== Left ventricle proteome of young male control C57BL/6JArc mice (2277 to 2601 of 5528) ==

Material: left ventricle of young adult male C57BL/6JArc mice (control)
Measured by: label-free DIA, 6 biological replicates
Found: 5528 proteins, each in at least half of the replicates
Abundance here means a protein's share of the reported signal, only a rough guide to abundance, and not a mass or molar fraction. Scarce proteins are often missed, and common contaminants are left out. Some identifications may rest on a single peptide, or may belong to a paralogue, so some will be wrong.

Vwa1 von Willebrand factor A domain-containing protein 1 [Q8R2Z5]	20 ppm
Mbnl2 Muscleblind-like protein 2 [Q8C181]	20 ppm
Lrrc47 Leucine-rich repeat-containing protein 47 [Q505F5]	20 ppm
Abcb4 Phosphatidylcholine translocator ABCB4 [P21440]	20 ppm, detected in 5 of 6
Abat 4-aminobutyrate aminotransferase, mitochondrial [P61922]	20 ppm
Fam98b Protein FAM98B [Q80VD1]	20 ppm
RtcA RNA 3'-terminal phosphate cyclase [Q9D7H3]	20 ppm
Ppip5k2 Inositol hexakisphosphate and diphosphoinositol-pentakisphosphate kinase 2 [Q6ZQB6]	20 ppm
Pkig cAMP-dependent protein kinase inhibitor gamma [O70139]	20 ppm
Pdxk Pyridoxal kinase [Q8K183]	20 ppm
Dpt Dermatopontin [Q9QZZ6]	20 ppm
Nploc4 Nuclear protein localization protein 4 homolog [P60670]	20 ppm
Pfkp ATP-dependent 6-phosphofructokinase, platelet type [Q9WUA3]	20 ppm
Nudt6 Nucleoside diphosphate-linked moiety X motif 6 [Q8CH40]	20 ppm
Tnpo1 Transportin-1 [Q8BFY9]	20 ppm
Tmem30a Cell cycle control protein 50A [Q8VEK0]	20 ppm
Smim12 Small integral membrane protein 12 [Q78RX3]	20 ppm
Inpp5a Inositol polyphosphate-5-phosphatase A [Q7TNC9]	20 ppm
Zmpste24 CAAX prenyl protease 1 homolog [Q80W54]	20 ppm
Rbbp7 Histone-binding protein RBBP7 [Q60973]	20 ppm
Mrpl27 Large ribosomal subunit protein bL27m [Q99N92]	20 ppm
Kif3b Kinesin-like protein KIF3B [Q61771]	20 ppm, detected in 5 of 6
Pex3 Peroxisomal biogenesis factor 3 [Q9QXY9]	20 ppm
Coro1a Coronin-1A [O89053]	20 ppm
Gng12 Guanine nucleotide-binding protein G(I)/G(S)/G(O) subunit gamma-12 [Q9DAS9]	20 ppm
Ubr4 E3 ubiquitin-protein ligase UBR4 [A2AN08]	20 ppm
Nudcd2 NudC domain-containing protein 2 [Q9CQ48]	20 ppm
Aga N(4)-(beta-N-acetylglucosaminyl)-L-asparaginase [Q64191]	20 ppm
Uba2 SUMO-activating enzyme subunit 2 [Q9Z1F9]	20 ppm
Bles03 UPF0696 protein C11orf68 homolog [Q8VD62]	20 ppm
Ptcd2 Pentatricopeptide repeat-containing protein 2, mitochondrial [Q8R3K3]	20 ppm
Nenf Neudesin [Q9CQ45]	20 ppm
Ddx6 Probable ATP-dependent RNA helicase DDX6 [P54823]	20 ppm
Cpne3 Copine-3 [Q8BT60]	20 ppm
Ccs Copper chaperone for superoxide dismutase [Q9WU84]	20 ppm
Gga1 ADP-ribosylation factor-binding protein GGA1 [Q8R0H9]	20 ppm
H3c1/H3c2 Histone H3.1 [P68433]	20 ppm
Hspbp1 Hsp70-binding protein 1 [Q99P31]	20 ppm
Vamp2 Vesicle-associated membrane protein 2 [P63044]	20 ppm
Drg2 Developmentally-regulated GTP-binding protein 2 [Q9QXB9]	20 ppm
Csnk2a1 Casein kinase II subunit alpha [Q60737]	20 ppm
Arih1 E3 ubiquitin-protein ligase ARIH1 [Q9Z1K5]	20 ppm
Samhd1 Deoxynucleoside triphosphate triphosphohydrolase SAMHD1 [Q60710]	20 ppm
Galt Galactose-1-phosphate uridylyltransferase [Q03249]	20 ppm
Hsd11b1 11-beta-hydroxysteroid dehydrogenase 1 [P50172]	20 ppm
Phldb1 Pleckstrin homology-like domain family B member 1 [Q6PDH0]	20 ppm
Upf1 Regulator of nonsense transcripts 1 [Q9EPU0]	20 ppm
Camk2g Calcium/calmodulin-dependent protein kinase type II subunit gamma [Q923T9]	20 ppm
Ube2r2 Ubiquitin-conjugating enzyme E2 R2 [Q6ZWZ2]	20 ppm
Sdsl Serine dehydratase-like [Q8R238]	20 ppm
Septin8 Septin-8 [Q8CHH9]	20 ppm
Pnpla8 Calcium-independent phospholipase A2-gamma [Q8K1N1]	20 ppm
Dbnl Drebrin-like protein [Q62418]	20 ppm
Klhl31 Kelch-like protein 31 [Q8BWA5]	20 ppm
Mlec Malectin [Q6ZQI3]	20 ppm
Cd38 ADP-ribosyl cyclase/cyclic ADP-ribose hydrolase 1 [P56528]	20 ppm
Csnk1a1 Casein kinase I isoform alpha [Q8BK63]	20 ppm
Nek7 Serine/threonine-protein kinase Nek7 [Q9ES74]	20 ppm
Arl8a ADP-ribosylation factor-like protein 8A [Q8VEH3]	20 ppm
Isg15 Ubiquitin-like protein ISG15 [Q64339]	20 ppm
Naalad2 N-acetylated-alpha-linked acidic dipeptidase 2 [Q9CZR2]	20 ppm
Lsm12 Protein LSM12 [Q9D0R8]	20 ppm
Ppp2r5b Serine/threonine-protein phosphatase 2A 56 kDa regulatory subunit beta isoform [Q6PD28]	20 ppm, detected in 5 of 6
Cnpy2 Protein canopy homolog 2 [Q9QXT0]	20 ppm
Fam114a2 Protein FAM114A2 [Q8VE88]	19 ppm
Dek Protein DEK [Q7TNV0]	19 ppm
Mrps2 Small ribosomal subunit protein uS2m [Q924T2]	19 ppm
Ksr2 Kinase suppressor of Ras 2 [Q3UVC0]	19 ppm, detected in 4 of 6
Lrrc57 Leucine-rich repeat-containing protein 57 [Q9D1G5]	19 ppm
Eif4a3 Eukaryotic initiation factor 4A-III [Q91VC3]	19 ppm
Col5a1 Collagen alpha-1(V) chain [O88207]	19 ppm
Ndrg1 Protein NDRG1 [Q62433]	19 ppm
Hnrnpul1 Heterogeneous nuclear ribonucleoprotein U-like protein 1 [Q8VDM6]	19 ppm
Mup2 Major urinary protein 2 [P11589]	19 ppm, detected in 5 of 6
Ablim2 Actin-binding LIM protein 2 [Q8BL65]	19 ppm
Rab3c Ras-related protein Rab-3C [P62823]	19 ppm
Phc1 Polyhomeotic-like protein 1 [Q64028]	19 ppm
Actr10 Actin-related protein 10 [Q9QZB7]	19 ppm
Ankle2 Ankyrin repeat and LEM domain-containing protein 2 [Q6P1H6]	19 ppm
Lsm8 U6 snRNA-associated Sm-like protein LSm8 [Q6ZWM4]	19 ppm
Cacna1c Voltage-dependent L-type calcium channel subunit alpha-1C [Q01815]	19 ppm
Acbd3 Golgi resident protein GCP60 [Q8BMP6]	19 ppm
L3hypdh Trans-L-3-hydroxyproline dehydratase [Q9CXA2]	19 ppm
Arhgef1 Rho guanine nucleotide exchange factor 1 [Q61210]	19 ppm
Trmu Mitochondrial tRNA-specific 2-thiouridylase 1 [Q9DAT5]	19 ppm
Vps28 Vacuolar protein sorting-associated protein 28 homolog [Q9D1C8]	19 ppm
Trmt10c tRNA methyltransferase 10 homolog C [Q3UFY8]	19 ppm
Nars2 Asparaginyl-tRNA synthetase [Q8BGV0]	19 ppm
Mfge8 Lactadherin [P21956]	19 ppm
Epb42 Protein 4.2 [P49222]	19 ppm
D3Ertd751e UPF0462 protein C4orf33 homolog [Q8BGN2]	19 ppm
Mrps26 Small ribosomal subunit protein mS26 [Q80ZS3]	19 ppm
Q6PIU9 Uncharacterized protein FLJ45252 homolog	19 ppm
Eftud2 116 kDa U5 small nuclear ribonucleoprotein component [O08810]	19 ppm
Ube2o (E3-independent) E2 ubiquitin-conjugating enzyme UBE2O [Q6ZPJ3]	19 ppm
Gmppb Mannose-1-phosphate guanylyltransferase catalytic subunit beta [Q8BTZ7]	19 ppm
Bnip1 Vesicle transport protein SEC20 [Q6QD59]	19 ppm
Emc3 ER membrane protein complex subunit 3 [Q99KI3]	19 ppm
Tars3 Threonine--tRNA ligase 2, cytoplasmic [Q8BLY2]	19 ppm
Uqcc5 Ubiquinol-cytochrome c reductase complex assembly factor 5 [Q8C1Q6]	19 ppm
Mrps11 Small ribosomal subunit protein uS11m [Q9DCA2]	19 ppm
Steap3 Metalloreductase STEAP3 [Q8CI59]	19 ppm
Acsm5 Acyl-coenzyme A synthetase ACSM5, mitochondrial [Q8BGA8]	19 ppm
Fbxo7 F-box only protein 7 [Q3U7U3]	19 ppm
Myct1 Myc target protein 1 [Q8R411]	19 ppm
Pdcd6 Programmed cell death protein 6 [P12815]	19 ppm
Vasp Vasodilator-stimulated phosphoprotein [P70460]	19 ppm
Antxr2 Anthrax toxin receptor 2 [Q6DFX2]	19 ppm
Cyp2u1 Cytochrome P450 2U1 [Q9CX98]	19 ppm
Nln Neurolysin, mitochondrial [Q91YP2]	19 ppm
Cstb Cystatin-B [Q62426]	19 ppm
Rnf7 RING-box protein 2 [Q9WTZ1]	19 ppm
Lyn Tyrosine-protein kinase Lyn [P25911]	19 ppm
Ube2v2 Ubiquitin-conjugating enzyme E2 variant 2 [Q9D2M8]	19 ppm
Txndc12 Thioredoxin domain-containing protein 12 [Q9CQU0]	19 ppm
Edc4 Enhancer of mRNA-decapping protein 4 [Q3UJB9]	19 ppm
Znf207 BUB3-interacting and GLEBS motif-containing protein ZNF207 [Q9JMD0]	19 ppm
Nup93 Nuclear pore complex protein Nup93 [Q8BJ71]	19 ppm
Pecr Peroxisomal trans-2-enoyl-CoA reductase [Q99MZ7]	18 ppm
Kctd12 BTB/POZ domain-containing protein KCTD12 [Q6WVG3]	18 ppm
Efr3a Protein EFR3 homolog A [Q8BG67]	18 ppm
Rheb GTP-binding protein Rheb [Q921J2]	18 ppm
Vamp5 Vesicle-associated membrane protein 5 [Q9Z2P8]	18 ppm
Prrc2c Protein PRRC2C [Q3TLH4]	18 ppm
Rtn1 Reticulon-1 [Q8K0T0]	18 ppm
Hgs Hepatocyte growth factor-regulated tyrosine kinase substrate [Q99LI8]	18 ppm
Itm2b Integral membrane protein 2B [O89051]	18 ppm
Bnip3 BCL2/adenovirus E1B 19 kDa protein-interacting protein 3 [O55003]	18 ppm
Prmt5 Protein arginine N-methyltransferase 5 [Q8CIG8]	18 ppm
Rab11fip5 Rab11 family-interacting protein 5 [Q8R361]	18 ppm
Tm9sf3 Transmembrane 9 superfamily member 3 [Q9ET30]	18 ppm
Card19 Caspase recruitment domain-containing protein 19 [Q9D1I2]	18 ppm
Erap1 Endoplasmic reticulum aminopeptidase 1 [Q9EQH2]	18 ppm
Tacc2 Transforming acidic coiled-coil-containing protein 2 [Q9JJG0]	18 ppm
Plcd1 1-phosphatidylinositol 4,5-bisphosphate phosphodiesterase delta-1 [Q8R3B1]	18 ppm
Ubl5 Ubiquitin-like protein 5 [Q9EPV8]	18 ppm
Tatdn1 Deoxyribonuclease TATDN1 [Q6P8M1]	18 ppm
Gng5 Guanine nucleotide-binding protein G(I)/G(S)/G(O) subunit gamma-5 [Q80SZ7]	18 ppm
Atp2b1 Plasma membrane calcium-transporting ATPase 1 [G5E829]	18 ppm
Trim42 Tripartite motif-containing protein 42 [Q9D2H5]	18 ppm
Snrpa U1 small nuclear ribonucleoprotein A [Q62189]	18 ppm
Trappc2 Trafficking protein particle complex subunit 2 [Q9CQP2]	18 ppm
Podxl Podocalyxin [Q9R0M4]	18 ppm
Cdh5 Cadherin-5 [P55284]	18 ppm
Uros Uroporphyrinogen-III synthase [P51163]	18 ppm
Osbpl1a Oxysterol-binding protein-related protein 1 [Q91XL9]	18 ppm
Mlf1 Myeloid leukemia factor 1 [Q9QWV4]	18 ppm
Ube2d1 Ubiquitin-conjugating enzyme E2 D1 [P61080]	18 ppm
Pdpk1 3-phosphoinositide-dependent protein kinase 1 [Q9Z2A0]	18 ppm
Mtor Serine/threonine-protein kinase mTOR [Q9JLN9]	18 ppm
Fars2 Phenylalanine--tRNA ligase, mitochondrial [Q99M01]	18 ppm
Tmco1 Calcium load-activated calcium channel [Q921L3]	18 ppm
Tppp3 Tubulin polymerization-promoting protein family member 3 [Q9CRB6]	18 ppm
Prorsd1 Prolyl-tRNA synthetase associated domain-containing protein 1 [Q9D820]	18 ppm
Ankh Mineralization regulator ANKH [Q9JHZ2]	18 ppm
Vti1b Vesicle transport through interaction with t-SNAREs homolog 1B [O88384]	18 ppm
Lyplal1 Lysophospholipase-like protein 1 [Q3UFF7]	18 ppm
Cacybp Calcyclin-binding protein [Q9CXW3]	18 ppm
Gpam Glycerol-3-phosphate acyltransferase 1, mitochondrial [Q61586]	18 ppm
Snrpa1 U2 small nuclear ribonucleoprotein A' [P57784]	18 ppm
Nck1 SH2/SH3 adapter protein Nck1 [Q99M51]	18 ppm
Chmp1b1 Charged multivesicular body protein 1B1 [Q99LU0]	18 ppm
Mob2 MOB kinase activator 2 [Q8VI63]	18 ppm
Grb14 Growth factor receptor-bound protein 14 [Q9JLM9]	18 ppm
Arpc1b Actin-related protein 2/3 complex subunit 1B [Q9WV32]	18 ppm
Cog6 Conserved oligomeric Golgi complex subunit 6 [Q8R3I3]	18 ppm
Slain2 SLAIN motif-containing protein 2 [Q8CI08]	18 ppm
Selenoo Protein adenylyltransferase SelO, mitochondrial [Q9DBC0]	18 ppm
Sar1a Small COPII coat GTPase SAR1A [P36536]	18 ppm
Usp10 Ubiquitin carboxyl-terminal hydrolase 10 [P52479]	18 ppm
Vkorc1 Vitamin K epoxide reductase complex subunit 1 [Q9CRC0]	17 ppm, detected in 5 of 6
Glrx2 Glutaredoxin-2, mitochondrial [Q923X4]	17 ppm
Cyp4b1 Cytochrome P450 4B1 [Q64462]	17 ppm
Plxnb2 Plexin-B2 [B2RXS4]	17 ppm
Rbm8a RNA-binding protein 8A [Q9CWZ3]	17 ppm
Mrpl55 Large ribosomal subunit protein mL55 [Q9CZ83]	17 ppm
Phkg1 Phosphorylase b kinase gamma catalytic chain, skeletal muscle/heart isoform [P07934]	17 ppm
Ube2b Ubiquitin-conjugating enzyme E2 B [P63147]	17 ppm
Rbm14 RNA-binding protein 14 [Q8C2Q3]	17 ppm
Cotl1 Coactosin-like protein [Q9CQI6]	17 ppm
Tspo Translocator protein [P50637]	17 ppm
Smpd1 Sphingomyelin phosphodiesterase [Q04519]	17 ppm
Epm2a Laforin [Q9WUA5]	17 ppm
Uchl5 Ubiquitin carboxyl-terminal hydrolase isozyme L5 [Q9WUP7]	17 ppm
Foxred1 FAD-dependent oxidoreductase domain-containing protein 1 [Q3TQB2]	17 ppm
Ap1m1 AP-1 complex subunit mu-1 [P35585]	17 ppm
Lipt2 Octanoyl-[acyl-carrier-protein]:protein N-octanoyltransferase LIPT2, mitochondrial [Q9D009]	17 ppm
Cul3 Cullin-3 [Q9JLV5]	17 ppm
Tnks1bp1 182 kDa tankyrase-1-binding protein [P58871]	17 ppm
Ppp1r2 Protein phosphatase inhibitor 2 [Q9DCL8]	17 ppm
Hdgfl3 Hepatoma-derived growth factor-related protein 3 [Q9JMG7]	17 ppm
Rraga Ras-related GTP-binding protein A [Q80X95]	17 ppm
Ceacam1 Cell adhesion molecule CEACAM1 [P31809]	17 ppm
Cox16 Cytochrome c oxidase assembly protein COX16 homolog, mitochondrial [Q9CR63]	17 ppm
Ccar2 Cell cycle and apoptosis regulator protein 2 [Q8VDP4]	17 ppm
Ica1 Islet cell autoantigen 1 [P97411]	17 ppm, detected in 4 of 6
Hspa1b/Hspa1a Heat shock 70 kDa protein 1B [P17879]	17 ppm
Ralgapb Ral GTPase-activating protein subunit beta [Q8BQZ4]	17 ppm
Ppp1r13l RelA-associated inhibitor [Q5I1X5]	17 ppm
Golga4 Golgin subfamily A member 4 [Q91VW5]	17 ppm
Smc1a Structural maintenance of chromosomes protein 1A [Q9CU62]	17 ppm
Pet100 Protein PET100 homolog, mitochondrial [P0DJE0]	17 ppm
Lyrm2 LYR motif-containing protein 2 [Q8R033]	17 ppm
Arhgef7 Rho guanine nucleotide exchange factor 7 [Q9ES28]	17 ppm
Aprt Adenine phosphoribosyltransferase [P08030]	17 ppm
Hcfc1 Host cell factor 1 [Q61191]	17 ppm
Timm8b Mitochondrial import inner membrane translocase subunit Tim8 B [P62077]	17 ppm, detected in 5 of 6
Col6a6 Collagen alpha-6(VI) chain [Q8C6K9]	17 ppm
Thtpa Thiamine-triphosphatase [Q8JZL3]	17 ppm
Pex11b Peroxisomal membrane protein 11B [Q9Z210]	17 ppm
Hnrnpdl Heterogeneous nuclear ribonucleoprotein D-like [Q9Z130]	17 ppm
Trabd TraB domain-containing protein [Q99JY4]	17 ppm
Wipi2 WD repeat domain phosphoinositide-interacting protein 2 [Q80W47]	17 ppm
Fhl3 Four and a half LIM domains protein 3 [Q9R059]	17 ppm
Tubb6 Tubulin beta-6 chain [Q922F4]	17 ppm
Inpp1 Inositol polyphosphate 1-phosphatase [P49442]	17 ppm
Ythdf3 YTH domain-containing family protein 3 [Q8BYK6]	17 ppm
Gmppa Mannose-1-phosphate guanylyltransferase regulatory subunit alpha [Q922H4]	17 ppm
Nt5c1a Cytosolic 5'-nucleotidase 1A [A3KFX0]	17 ppm
Snx27 Sorting nexin-27 [Q3UHD6]	17 ppm
Cutc Copper homeostasis protein cutC homolog [Q9D8X1]	17 ppm
Cbx3 Chromobox protein homolog 3 [P23198]	17 ppm
Abcb1a ATP-dependent translocase ABCB1 [P21447]	17 ppm
Cystm1 Cysteine-rich and transmembrane domain-containing protein 1 [Q8K353]	17 ppm
Ptges3l Putative protein PTGES3L [Q9D9A7]	17 ppm
Klc2 Kinesin light chain 2 [O88448]	17 ppm
Kif13a Kinesin-like protein KIF13A [Q9EQW7]	17 ppm
Derl1 Derlin-1 [Q99J56]	17 ppm
Hacd2 Very-long-chain (3R)-3-hydroxyacyl-CoA dehydratase 2 [Q9D3B1]	17 ppm
Ubap2l Ubiquitin-associated protein 2-like [Q80X50]	17 ppm
Rabggtb Geranylgeranyl transferase type-2 subunit beta [P53612]	17 ppm
Dcaf7 DDB1- and CUL4-associated factor 7 [P61963]	17 ppm
Smurf1 E3 ubiquitin-protein ligase SMURF1 [Q9CUN6]	17 ppm
Impdh2 Inosine-5'-monophosphate dehydrogenase 2 [P24547]	17 ppm
Tapt1 Transmembrane anterior posterior transformation protein 1 [Q4VBD2]	17 ppm
Ap4e1 AP-4 complex subunit epsilon-1 [Q80V94]	17 ppm
Fam234a Protein FAM234A [Q8C0Z1]	17 ppm
Esyt2 Extended synaptotagmin-2 [Q3TZZ7]	17 ppm
Tpd52 Tumor protein D52 [Q62393]	17 ppm
Lias Lipoyl synthase, mitochondrial [Q99M04]	17 ppm
Numa1 Nuclear mitotic apparatus protein 1 [E9Q7G0]	17 ppm
Otud6b Deubiquitinase OTUD6B [Q8K2H2]	17 ppm
Aldh1l2 Mitochondrial 10-formyltetrahydrofolate dehydrogenase [Q8K009]	17 ppm
Snrnp200 U5 small nuclear ribonucleoprotein 200 kDa helicase [Q6P4T2]	17 ppm
Nrbp2 Nuclear receptor-binding protein 2 [Q91V36]	17 ppm
Celf1 CUGBP Elav-like family member 1 [P28659]	17 ppm
Aifm2 Ferroptosis suppressor protein 1 [Q8BUE4]	17 ppm
Cul4a Cullin-4A [Q3TCH7]	17 ppm
Map1s Microtubule-associated protein 1S [Q8C052]	17 ppm
Pdlim3 PDZ and LIM domain protein 3 [O70209]	17 ppm
Spcs3 Signal peptidase complex subunit 3 [Q6ZWQ7]	16 ppm
Btf3 Transcription factor BTF3 [Q64152]	16 ppm
Drap1 Dr1-associated corepressor [Q9D6N5]	16 ppm, detected in 5 of 6
Tefm Transcription elongation factor, mitochondrial [Q5SSK3]	16 ppm
Armc10 Armadillo repeat-containing protein 10 [Q9D0L7]	16 ppm
Ap3s2 AP-3 complex subunit sigma-2 [Q8BSZ2]	16 ppm
Mrps12 Small ribosomal subunit protein uS12m [O35680]	16 ppm
Miga2 Mitoguardin 2 [Q8BK03]	16 ppm
Hmbs Porphobilinogen deaminase [P22907]	16 ppm
Metap1d Methionine aminopeptidase 1D, mitochondrial [Q9CPW9]	16 ppm
Ube2d2 Ubiquitin-conjugating enzyme E2 D2 [P62838]	16 ppm, detected in 5 of 6
Drg1 Developmentally-regulated GTP-binding protein 1 [P32233]	16 ppm
Chordc1 Cysteine and histidine-rich domain-containing protein 1 [Q9D1P4]	16 ppm
Urod Uroporphyrinogen decarboxylase [P70697]	16 ppm
Hm13 Signal peptide peptidase [Q9D8V0]	16 ppm
Mia3 Transport and Golgi organization protein 1 homolog [Q8BI84]	16 ppm
Atp6v0d1 V-type proton ATPase subunit d 1 [P51863]	16 ppm
Lamtor3 Ragulator complex protein LAMTOR3 [O88653]	16 ppm
Cmas N-acylneuraminate cytidylyltransferase [Q99KK2]	16 ppm
Ap3b1 AP-3 complex subunit beta-1 [Q9Z1T1]	16 ppm
Acss2 Acetyl-coenzyme A synthetase, cytoplasmic [Q9QXG4]	16 ppm
Kif1c Kinesin-like protein KIF1C [O35071]	16 ppm
Gmfb Glia maturation factor beta [Q9CQI3]	16 ppm
Cd59a CD59A glycoprotein [O55186]	16 ppm, detected in 5 of 6
Itpr2 Inositol 1,4,5-trisphosphate-gated calcium channel ITPR2 [Q9Z329]	16 ppm
Safb Scaffold attachment factor B1 [D3YXK2]	16 ppm
Pggt1b Geranylgeranyl transferase type-1 subunit beta [Q8BUY9]	16 ppm
Hmgcs2 Hydroxymethylglutaryl-CoA synthase, mitochondrial [P54869]	16 ppm
Aars2 Alanine--tRNA ligase, mitochondrial [Q14CH7]	16 ppm
Arl2 ADP-ribosylation factor-like protein 2 [Q9D0J4]	16 ppm
Uqcc6 Ubiquinol-cytochrome c reductase complex assembly factor 6 [Q8BTC1]	16 ppm, detected in 5 of 6
Mmrn2 Multimerin-2 [A6H6E2]	16 ppm
Igfbp7 Insulin-like growth factor-binding protein 7 [Q61581]	16 ppm
Atg16l1 Autophagy-related protein 16-1 [Q8C0J2]	16 ppm
Ppp6c Serine/threonine-protein phosphatase 6 catalytic subunit [Q9CQR6]	16 ppm
Sdhaf2 Succinate dehydrogenase assembly factor 2, mitochondrial [Q8C6I2]	16 ppm
Stt3b Dolichyl-diphosphooligosaccharide--protein glycosyltransferase subunit STT3B [Q3TDQ1]	16 ppm
Ubl4a Ubiquitin-like protein 4A [P21126]	16 ppm
Cds2 Phosphatidate cytidylyltransferase 2 [Q99L43]	16 ppm
Dnm1 Dynamin-1 [P39053]	16 ppm
Osgep tRNA N6-adenosine threonylcarbamoyltransferase [Q8BWU5]	16 ppm
Fastkd2 FAST kinase domain-containing protein 2, mitochondrial [Q922E6]	16 ppm
Btnl9 Butyrophilin-like protein 9 [Q8BJE2]	16 ppm
Nup188 Nucleoporin NUP188 [Q6ZQH8]	16 ppm
Eif4e3 Eukaryotic translation initiation factor 4E type 3 [Q9DBB5]	16 ppm
Agpat2 1-acyl-sn-glycerol-3-phosphate acyltransferase beta [Q8K3K7]	16 ppm
Parp1 Poly [ADP-ribose] polymerase 1 [P11103]	16 ppm
Cps1 Carbamoyl-phosphate synthase [ammonia], mitochondrial [Q8C196]	16 ppm
Cope Coatomer subunit epsilon [O89079]	16 ppm
Chchd4 Mitochondrial intermembrane space import and assembly protein 40 [Q8VEA4]	16 ppm, detected in 5 of 6
Hectd1 E3 ubiquitin-protein ligase HECTD1 [Q69ZR2]	16 ppm
Tsr1 Pre-rRNA-processing protein TSR1 homolog [Q5SWD9]	16 ppm
Chmp1a Charged multivesicular body protein 1a [Q921W0]	16 ppm
Tmem242 Transmembrane protein 242 [Q8VCR3]	16 ppm
Agps Alkyldihydroxyacetonephosphate synthase, peroxisomal [Q8C0I1]	16 ppm
Diaph1 Protein diaphanous homolog 1 [O08808]	16 ppm
Tmem201 Transmembrane protein 201 [A2A8U2]	16 ppm
Ppp2r5e Serine/threonine-protein phosphatase 2A 56 kDa regulatory subunit epsilon isoform [Q61151]	16 ppm
Gdpd1 Lysophospholipase D GDPD1 [Q9CRY7]	16 ppm
Ric8b Chaperone Ric-8B [Q80XE1]	16 ppm, detected in 5 of 6
Rap2c Ras-related protein Rap-2c [Q8BU31]	16 ppm
Sap18 Histone deacetylase complex subunit SAP18 [O55128]	16 ppm
Kifbp KIF-binding protein [Q6ZPU9]	16 ppm
Nop56 Nucleolar protein 56 [Q9D6Z1]	16 ppm
Tmem41b Transmembrane protein 41B [Q8K1A5]	16 ppm
Anp32e Acidic leucine-rich nuclear phosphoprotein 32 family member E [P97822]	16 ppm
Mrps33 Small ribosomal subunit protein mS33 [Q9D2R8]	16 ppm
Pdlim7 PDZ and LIM domain protein 7 [Q3TJD7]	16 ppm
Pycard Apoptosis-associated speck-like protein containing a CARD [Q9EPB4]	16 ppm
Sec23ip SEC23-interacting protein [Q6NZC7]	16 ppm
Ak5 Adenylate kinase isoenzyme 5 [Q920P5]	15 ppm
Gcat 2-amino-3-ketobutyrate coenzyme A ligase, mitochondrial [O88986]	15 ppm
Dnajc8 DnaJ homolog subfamily C member 8 [Q6NZB0]	15 ppm
Sec13 Protein SEC13 homolog [Q9D1M0]	15 ppm
Snca Alpha-synuclein [O55042]	15 ppm